## Felis catus A0ABI8ARM0, Elongation factor 1-gamma

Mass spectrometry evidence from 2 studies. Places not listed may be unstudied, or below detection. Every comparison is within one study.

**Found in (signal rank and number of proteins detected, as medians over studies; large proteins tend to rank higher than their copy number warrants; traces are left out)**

- renal medulla  rank 350 of 2400 (1 study)
- renal cortex  rank 380 of 2600 (1 study)
- brain  rank 730 of 1300 (1 study)